## gna-2, Glucosamine phosphate N-Acetyl transferase, Caenorhabditis elegans

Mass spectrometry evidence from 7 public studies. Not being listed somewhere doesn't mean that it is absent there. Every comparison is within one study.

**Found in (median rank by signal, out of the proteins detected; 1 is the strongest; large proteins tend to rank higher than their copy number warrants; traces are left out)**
* whole body	no. 1300 of 5100 (3 studies, 1000 to 2500)
* whole animal	no. 2900 of 5500 (2 studies, 2500 to 3300)
* whole organism	no. 3200 of 5300 (1 study)

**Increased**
* cisplatin (300 ug/ml, 6 h) vs untreated, in 1-day-old adult Caenorhabditis elegans wild-type worms: 1.5× (n=4)

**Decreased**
* tif-1A RNAi vs control RNAi at adult day 12, in whole adult Caenorhabditis elegans worms fed E. coli HT115: 2.7× (n=5)
* adult day 12 vs adult day 2, both control RNAi, in whole adult Caenorhabditis elegans worms fed E. coli HT115: 1.8× (n=5)